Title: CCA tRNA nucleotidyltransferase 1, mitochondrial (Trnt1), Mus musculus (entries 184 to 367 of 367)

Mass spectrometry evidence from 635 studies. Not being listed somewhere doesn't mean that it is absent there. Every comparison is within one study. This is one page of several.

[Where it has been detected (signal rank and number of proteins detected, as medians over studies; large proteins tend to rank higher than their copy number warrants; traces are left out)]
GT1-7 cells [#1600 of 3700 (1 study)]
soleus muscle [#1900 of 4800 (5 studies, 990 to 2600)]
skin [#2000 of 5400 (2 studies, 1700 to 2300)]
cortico-hippocampal neurons [#1700 of 3800 (1 study)]
aorta [#1900 of 4600 (2 studies, 1100 to 2600)]
reprogrammed hepatocytes [#1700 of 3800 (1 study)]
lung neutrophils [#1700 of 4000 (2 studies, 1400 to 2100)]
lens [#1500 of 3100 (2 studies, 1300 to 1800)]
peritoneal mast cells [#1900 of 4700 (1 study)]
sublingual gland [#1700 of 3900 (1 study)]
synovial fluid cells [#1500 of 3100 (1 study)]
alveolar macrophages [#1800 of 4000 (1 study)]
type II pneumocytes [#1100 of 1600 (1 study)]
calvarial osteoblasts [#1900 of 4800 (1 study)]
3T3-L1 adipocytes [#1500 of 3000 (1 study)]
brown adipose tissue [#1900 of 4700 (7 studies, 1600 to 2400)]
mammary tumor cells [#1500 of 2800 (2 studies, 1300 to 1600)]
heart infarct border zone [#1500 of 2900 (1 study)]
Hoxb8-derived neutrophils [#1800 of 3900 (1 study)]
liver endothelial cells [#1800 of 4100 (1 study)]
primary myoblasts [#2000 of 5000 (2 studies, 1900 to 2200)]
stomach [#2500 of 7700 (3 studies, 2400 to 4300)]
epididymal white adipose tissue [#2100 of 5500 (4 studies, 1800 to 2300)]
MIN6 cells [#2100 of 5600 (2 studies, 1400 to 2800)]
granulosa cells [#1600 of 3200 (1 study)]
muscle-tendon junction [#1700 of 3400 (1 study)]
CLU177 cells [#1800 of 4100 (1 study)]
RAW264.7 cells (Mus musculus with Streptococcus suis) [#1500 of 2800 (1 study)]
subcutaneous white adipose tissue [#2300 of 6100 (3 studies, 1600 to 3800)]
brain [#2100 of 5400 (37 studies, middle half 1900 to 2400)]
small intestine [#2300 of 6000 (2 studies, 2000 to 2500)]
liver [#2100 of 5300 (64 studies, middle half 1800 to 2700)]
gonadal adipose tissue [#2400 of 6400 (1 study)]
gastric epithelial cells [#1900 of 4400 (1 study)]
blood basophils [#1800 of 3700 (1 study)]
Hoxb8-derived macrophages [#2100 of 5100 (2 studies, 1800 to 2400)]
kidney [#2200 of 5800 (20 studies, middle half 1600 to 2600)]
forepaw [#1800 of 3500 (1 study)]
small intestine epithelium [#1900 of 4200 (2 studies, 1600 to 2300)]
heart [#2000 of 4500 (23 studies, middle half 1600 to 2300)]
MutuDC cells [#2400 of 6400 (1 study)]
oocytes and preimplantation embryos [#1500 of 2600 (1 study)]
submandibular gland [#1900 of 3900 (1 study)]
8-cell embryo [#1900 of 3900 (2 studies, 1400 to 2400)]
cortical GFP-negative cells [#1900 of 3900 (2 studies, 1800 to 2000)]
pancreatic islets [#2600 of 7200 (4 studies, 2000 to 2700)]
hippocampus [#2100 of 4800 (32 studies, middle half 1700 to 2400)]
C2C12 myotubes [#1900 of 3700 (4 studies, 1500 to 2100)]
lung [#2400 of 6300 (15 studies, middle half 2000 to 2800)]
hippocampal neurons [#2600 of 7300 (2 studies, 2100 to 3200)]
skeletal muscle [#1900 of 3800 (7 studies, 1200 to 3100)]
prefrontal cortex [#2300 of 5600 (4 studies, 1500 to 2400)]
podocytes [#2300 of 5500 (2 studies, 1500 to 3100)]
brainstem [#1800 of 3300 (1 study)]
late 2-cell embryo [#2200 of 5200 (2 studies, 1700 to 2800)]
hippocampal CA pyramidal cell layer [#1900 of 3800 (1 study)]
Hoxb8-FL cells [#1600 of 2600 (1 study)]
KP-1 cells [#1900 of 3600 (1 study)]
frontal cortex [#2300 of 5400 (2 studies, 1900 to 2800)]
lineage-negative bone marrow cells [#2000 of 4000 (1 study)]
pancreas [#2800 of 7400 (2 studies, 2600 to 2900)]
rectus femoris muscle [#1700 of 2700 (1 study)]
ileum [#2500 of 6100 (1 study)]
2-cell embryo [#1500 of 2200 (1 study)]
mixed forebrain culture [#1900 of 3300 (1 study)]
pancreatic cancer organoids [#2300 of 5100 (1 study)]
4-cell embryo [#1900 of 3600 (2 studies, 1400 to 2500)]
brain endothelial cells [#2100 of 4300 (5 studies, 1400 to 2900)]
full-grown oocytes [#1900 of 3400 (1 study)]
splenic red pulp macrophages [#2600 of 6400 (1 study)]
MII oocytes [#2400 of 5200 (2 studies, 2000 to 2800)]
tendon [#2000 of 3600 (1 study)]
ventral tegmental area [#1900 of 3200 (1 study)]
colon epithelial cells [#2600 of 5800 (4 studies, 1400 to 2700)]
bone marrow neutrophils [#2100 of 3800 (2 studies)]
Purkinje cells [#1800 of 2600 (1 study)]
colon epithelium (Mus musculus with Citrobacter rodentium) [#2700 of 6300 (1 study)]
late 1-cell embryo [#2500 of 5200 (2 studies, 1900 to 3100)]
MEF cells [#2500 of 5100 (1 study)]
distal colon [#2700 of 6000 (1 study)]
proximal colon [#2700 of 5900 (1 study)]
gonadal white adipocytes [#3100 of 7600 (1 study)]
muscle [#2100 of 3500 (1 study)]
spinal cord [#2000 of 3300 (3 studies, 1700 to 2200)]
lymph node fibroblastic reticular cells [#1900 of 2800 (1 study)]
gastrocnemius muscle [#2400 of 4300 (2 studies, 1900 to 2900)]
calvaria [#2500 of 4600 (1 study)]
quadriceps muscle [#2400 of 4200 (2 studies, 1800 to 3100)]
circle of Willis [#2400 of 4000 (1 study)]
intestine [#3300 of 7600 (3 studies, 1700 to 4100)]
morula [#2200 of 3300 (3 studies, 1100 to 2500)]
kidney tubules [#3000 of 6100 (2 studies, 2600 to 3500)]
mini-oocytes [#3000 of 6000 (1 study)]
back skin [#2400 of 3600 (1 study)]
pancreatic epithelial cells [#2900 of 5400 (1 study)]
induced regulatory T cells [#2500 of 3800 (1 study)]
cardiac outflow tract [#3300 of 6200 (1 study)]
bone marrow monocytes [#2800 of 4100 (1 study)]
colon (Mus musculus with Citrobacter rodentium) [#3300 of 4700 (1 study)]
intestinal epithelial cells [#4100 of 7300 (1 study)]
glomerulus [#3800 of 6100 (3 studies, 1700 to 4200)]

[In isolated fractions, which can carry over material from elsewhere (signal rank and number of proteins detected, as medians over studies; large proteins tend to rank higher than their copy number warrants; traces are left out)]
brain and spinal cord, myelin [#340 of 4400 (1 study)]
brown adipose tissue, mitochondria [#600 of 4300 (1 study)]
hippocampus, cytosol [#970 of 7800 (1 study)]
stem cells, chromatin [#760 of 4600 (1 study)]
heart, mitochondria [#530 of 2200 (2 studies, 370 to 680)]
cerebral cortex, cytosol [#1000 of 8200 (1 study)]
cortical cultures, culture medium (Mus musculus with Human alphaherpesvirus 1) [#600 of 2600 (1 study)]
cortical cultures, culture medium [#610 of 2500 (1 study)]
iKras PDAC cells, OOPS organic phase [#660 of 2800 (1 study)]
mesothelial cells, cytosol [#830 of 4200 (1 study)]
liver, mitochondria [#580 of 2000 (1 study)]
brain microvessels, microvascular fragments [#1400 of 9100 (1 study)]
small intestinal epithelial cells, membranes [#1200 of 6400 (1 study)]
bone marrow, cytoplasm [#1300 of 7300 (1 study)]
primary myoblasts, cytoplasm [#940 of 3800 (1 study)]
cancer-associated fibroblasts, culture medium [#910 of 3400 (1 study)]
hepatic stellate cells, cytosol [#910 of 3100 (1 study)]
mesothelial cells, membranes [#1300 of 6000 (1 study)]
embryonic stem cells, chromatin [#1500 of 7900 (1 study)]
retina outer nuclear layer, outer nuclear layer [#950 of 3200 (1 study)]
heart left ventricle, soluble fraction [#1000 of 3800 (1 study)]
small intestinal epithelial cells, cytosol [#1300 of 4900 (1 study)]
gastrocnemius muscle, soluble fraction [#1200 of 4300 (1 study)]
MH-S cells, extracellular vesicles [#1200 of 4300 (1 study)]
cerebral cortex, synaptosomes [#1700 of 8100 (1 study)]
hippocampus, synaptosomes [#1900 of 8100 (1 study)]
C2C12 cells, cytoplasm [#1800 of 6900 (1 study)]
cerebral cortex, synaptoneurosomes [#2100 of 8600 (1 study)]
bone marrow, membranes [#2200 of 8500 (1 study)]
striatum, synaptosomes [#2300 of 7800 (1 study)]

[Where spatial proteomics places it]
mitochondrion [cortical neurons, primary neurons, E14TG2a cells]
cytosol [RAW264.7 cells]

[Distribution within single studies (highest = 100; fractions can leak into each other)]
spleen 100, thymus 44, lung 40, kidney 32
dorsal spinal cord 100, sciatic nerve 51, dorsal root ganglion 42, paw skin 41
fractions of neural stem cells: cytosol 100, whole 55, nucleus 14
fractions of 4T1 cells: motile vesicles 100, blebbisomes 68, 2800 g pellet 23, large extracellular vesicles 13, down to small extracellular vesicles 5

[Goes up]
blastocyst vs full-grown oocyte — blastocysts from C57BL/6J female x PWK/PhJ male mice, cultured in vitro from 8-cell embryos vs full-grown oocytes of C57BL/6J female mice — 2.4× (n=2)
day 3 vs day 0 of reprogramming, wild-type — mouse embryonic fibroblasts and early iPSC colonies during reprogramming with Yamanaka factors — 3.2× (n=3)
day 3 vs day 0 of reprogramming, CYLD-deficient — mouse embryonic fibroblasts and early iPSC colonies during reprogramming with Yamanaka factors — 1.9× (n=3)
COX10 knockout vs wild type — gastrocnemius muscle of adult male mice — 2.3× (n=3)
Ssbp1 knockout vs control — ultrapure mitochondria isolated from hearts of 17-week-old mice — 4.6× (n=5)
heterozygous Chchd10 mutant knock-in vs wild type — heart tissue of mice — 1.4× (n=4)
cardiac-specific Cox10 knockout vs wild type — heart of young mice — 1.5× (n=5)
Polrmt knockout vs control — Percoll-purified mitochondria from hearts of mice — 8.7× (n=9)
Tfam knockout vs control — Percoll-purified mitochondria from hearts of mice — 14× (n=2)
Mterf4 knockout vs control — Percoll-purified mitochondria from hearts of mice — 47× (n=4)
Lrpprc knockout vs control — Percoll-purified mitochondria from hearts of mice — 20× (n=3); this study has 2 more such comparisons
cardiomyocyte Rhot1/2 knockout vs control, at 4 weeks of age — left ventricular heart tissue of mice with cardiomyocyte-selective Rhot1/2 deletion or controls — 1.3× (n=6)
IMT vs vehicle, both on a chow diet — ultrapure mitochondria isolated from liver of adult male C57BL/6N mice on a chow diet — 1.8× (n=3)
IMT vs vehicle, both on a high-fat diet — ultrapure mitochondria isolated from liver of adult male C57BL/6N mice on a high-fat diet — 1.8× (n=3)
liver-specific Lonp1 knockout vs wild type — liver of mice — 2.3× (n=3)
Ndufs4 knockout vs non-targeting control — allograft tumors of mouse melanoma cells grown in C57BL/6 mice — 1.4× (n=4)
4F mini-oocytes (day 21) vs in vivo fully grown oocytes — oocyte-like cells (mini-oocytes) induced in culture from mouse embryonic stem cells vs fully grown oocytes collected from ovaries of mice — 2.4× (n=3)
24 h 2D culture of primary hepatocytes vs whole liver — primary hepatocytes isolated from liver of adult male C57BL/6NTac mice and 2D-cultured vs liver of adult male C57BL/6NTac mice — 5.8× (n=8)
Mfn2 knockout vs control, at 8 weeks — YFP-high sorted Purkinje neurons of mice — 5.3× (n=3)

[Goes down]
anti-CD40 + IL-4 (40 h) vs naive — B cells purified from lymph nodes of adult C57BL/6 mice — 1.9× (n=3)
anti-IgM (40 h) vs naive — B cells purified from lymph nodes of adult C57BL/6 mice — 1.7× (n=3)
anti-IgM + anti-CD40 (40 h) vs naive — B cells purified from lymph nodes of adult C57BL/6 mice — 1.6× (n=3)
anti-IgM + anti-CD40 + IL-4 (40 h) vs naive — B cells purified from lymph nodes of adult C57BL/6 mice — 1.6× (n=3)
anti-IgM + IL-4 (40 h) vs naive — B cells purified from lymph nodes of adult C57BL/6 mice — 2.1× (n=3)
Compound 27 Elovl1 inhibitor (7 days) vs vehicle — membrane fraction of bone marrow cells from INR leukemic mice co-cultured with bone marrow endothelial cells — 1.6× (n=3)
serum/LIF steady state vs 2iL ground state — mouse E14Tg2a embryonic stem cells — 1.7× (n=3)
high-fat diet-induced obesity vs chow-fed control — inguinal white adipose tissue of adult male C57BL/6J mice — 2× (n=5)
postnatal day 5 vs day 2 — oocytes isolated from mouse ovaries — 1.8× (n=6)
DMXAA (4 h) vs DMSO — serum-free conditioned medium of mouse RAW264.7 macrophage cells — 2.3× (n=3)
activated (CD11a-positive) vs control (CD11a-negative) CD4+ T cells, in wild-type mice — flow-sorted splenic CD4+ T cells from Plasmodium chabaudi-infected mice at day 6 of infection — 1.7× (n=3)
activated (CD11a-positive) vs control (CD11a-negative) CD4+ T cells, in P2rx7 knockout mice — flow-sorted splenic CD4+ T cells from Plasmodium chabaudi-infected mice at day 6 of infection — 1.8× (n=3)

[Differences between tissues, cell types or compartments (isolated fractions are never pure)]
MoVes vs small EVs — extracellular vesicles from mouse 4T1 breast cancer cells — 23× higher (n=3)
MoVes vs large EVs — extracellular vesicles from mouse 4T1 breast cancer cells — 6.7× higher (n=3)
GFP-positive interneurons vs GFP-negative cells, both sham — Mus musculus — 2× lower (n=6)
dentate gyrus granule cells vs CA pyramidal cells — Mus musculus — 2× higher (n=2)
dorsal spinal cord vs dorsal root ganglia — Mus musculus — 2.4× higher (n=6)
kidney vs liver, ZT4 — Mus musculus nuclear extract — 2.5× higher (n=3)
kidney vs liver, ZT7 — Mus musculus nuclear extract — 1.9× higher (n=3)
liver vs brain — Mus musculus — 1.4× lower (n=2)
lung vs liver, ZT7 — Mus musculus nuclear extract — 2.7× higher (n=3)
nucleus vs whole cell input — mouse neural stem cells — 4× lower (n=4)
nucleus vs cytosol — mouse neural stem cells — 7.3× lower (n=4)
TIS vs parental cell lysate — Mus musculus T-cell blasts — 15× lower (n=3)
exosomes vs parental cell lysate — Mus musculus T-cell blasts — 5.5× lower (n=3)
TIS vs parental cell lysate — Mus musculus T-cell blasts — 8.7× lower (n=3)
exosomes vs parental cell lysate — Mus musculus T-cell blasts — 3.1× lower (n=3)
thymus vs spleen — Mus musculus — 2.5× lower (n=3)